UBE2L3 (Ubiquitin conjugating enzyme E2 L3), Canis lupus [E2RKT9]

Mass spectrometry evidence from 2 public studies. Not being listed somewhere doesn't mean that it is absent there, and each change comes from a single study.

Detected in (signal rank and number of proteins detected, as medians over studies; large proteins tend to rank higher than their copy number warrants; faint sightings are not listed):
endothelial colony-forming cells — no. 570 of 7200 (1 study)

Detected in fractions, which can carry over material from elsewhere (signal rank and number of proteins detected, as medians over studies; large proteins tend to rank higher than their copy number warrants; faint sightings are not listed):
jejunum, mucus — no. 670 of 3500 (1 study)
duodenum, mucus — no. 810 of 3300 (1 study)
ileum, mucus — no. 850 of 3100 (1 study)
distal colon, mucus — no. 950 of 3600 (1 study)